## Cer 18:1;O3/25:0

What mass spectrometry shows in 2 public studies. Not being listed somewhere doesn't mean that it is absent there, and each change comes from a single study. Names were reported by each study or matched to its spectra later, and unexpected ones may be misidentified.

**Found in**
  fruit (Fragaria x ananassa) — 1 study
  stool (Homo sapiens) — 1 study
  leaf (Lactuca sativa) — 1 study
  fruit (Malus domestica) — 1 study
  leaf (Ocimum basilicum) — 1 study
  fruit (Solanum lycopersicum) — 1 study